**Fat body Golgi Mgat2-TurboID labeling versus a no-ligase lacZ control in Drosophila melanogaster larval hemolymph, 6 h after wing disc ablation**

TurboID, a promiscuous biotin ligase, was fused to Mgat2, a Golgi N-acetylglucosaminyltransferase of complex N-glycan synthesis, and expressed only in the larval fat body, the insect counterpart of liver and adipose tissue. Larvae fed biotin therefore tag proteins that pass through fat body Golgi, and the tagged proteins are captured from cell-free hemolymph on NeutrAvidin beads. The wing disc was damaged by a temperature-sensitive diphtheria toxin, and larvae were sampled 6 h into repair. Control larvae express lacZ and no biotin ligase.

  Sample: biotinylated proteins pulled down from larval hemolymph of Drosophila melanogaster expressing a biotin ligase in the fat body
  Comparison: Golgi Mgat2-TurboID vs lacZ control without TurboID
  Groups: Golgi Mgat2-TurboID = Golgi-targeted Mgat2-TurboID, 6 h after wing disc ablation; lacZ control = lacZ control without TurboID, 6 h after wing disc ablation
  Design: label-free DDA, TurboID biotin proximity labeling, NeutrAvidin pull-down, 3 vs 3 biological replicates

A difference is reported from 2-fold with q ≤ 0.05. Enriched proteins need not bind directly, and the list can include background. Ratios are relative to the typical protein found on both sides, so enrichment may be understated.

Of 142 proteins compared, 47 were enriched.

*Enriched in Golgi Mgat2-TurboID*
Gene	Description	Fold	Replicates agreeing
BG:DS00941.11	GH07914p	420x	2/2
Dmel\CG2233	GH20802p	260x	3/3
Lsp1alpha	Larval serum protein 1 alpha chain	210x	3/3
CG5390-RA	CG5390, isoform A	210x	3/3
Pdi	Protein disulfide-isomerase	190x	3/3
Nplp2	Neuropeptide-like 2, isoform C	120x	3/3
Lsp1beta	Larval serum protein 1 beta, isoform B	110x	3/3
CG2444	CG2444, isoform A	89x	3/3
Irc	GH11385p	86x	3/3
Obp99b	GEO09079p1	72x	3/3
Lsp2	Larval serum protein 2, isoform B	69x	3/3
LanA	Laminin subunit alpha	40x	3/3
Tep2	CD109 antigen	40x	3/3
Lsp1gamma	Larval serum protein 1 gamma chain	39x	3/3
Obp99a	Odorant-binding protein 99a	37x	3/3
Dmel\CG31705	BcDNA.GH07269	35x	3/3
CG15293	Uncharacterized protein, isoform A	34x	3/3
Gel	Gelsolin	26x	3/3
Obp99c	GEO07291p1	24x	3/3
teq	Tequila, isoform G	23x	3/3
Tsf1	Transferrin 1, isoform A	23x	3/3
Idgf6	Imaginal disk growth factor 6	21x	3/3
CG5080	CG5080, isoform A	20x	3/3
Gbp2	GH14572p	12x	3/3
Arlr	Endoribonuclease Arlr	10x	3/3
Cpr49Ac	Cuticular protein 49Ac, isoform C	7.8x	3/3
PPO1	tyrosinase	7.8x	2/2
apolpp	Apolipophorins	7.6x	3/3
Mtap	S-methyl-5'-thioadenosine phosphorylase	7.4x	3/3
Fbp1	Fat-body protein 1	7x	3/3
Spn42Da	Serpin 4	5.9x	3/3
Sec31	Sec31 ortholog, isoform D	4x	3/3
CG4408	CG4408, isoform A	3.9x	3/3
Nap1	LD21576p	3.6x	3/3
Hsc70-4	Heat shock 70 kDa protein cognate 4	2.7x	3/3

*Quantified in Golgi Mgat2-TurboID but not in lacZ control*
Gene name	Protein name	Replicates detected
TotA	Protein Turandot A	3/3
IM33	Immune induced molecule 33, isoform A	3/3
Idgf4	Chitinase-like protein Idgf4	3/3
NimB2	HL01444p	3/3
Dmel\CG16713	RH15675p	3/3
CG4670	Sulfhydryl oxidase	3/3
Chd64	Transgelin	3/3
Cys	Cystatin-like protein	3/3
Paics	Bifunctional phosphoribosylaminoimidazole carboxylase/phosphoribosylaminoimidazole succinocarboxamide synthetase	3/3
Npc2g	Niemann-Pick type C-2g, isoform A	3/3
Tep4	Thioester-containing protein 4, isoform C	3/3
PGRP-SD	Peptidoglycan-recognition protein SD	3/3

The hexamerin storage proteins Lsp1 alpha, beta and gamma and Lsp2, which the fat body secretes into hemolymph, are all enriched, together with odorant-binding proteins 99a–c, Idgf6 and gelsolin. Secreted immune factors such as Turandot A, IM33, PGRP-SD and Tep4 were not detected in the control. The control has no ligase, so any protein here is measured against background binding to the beads.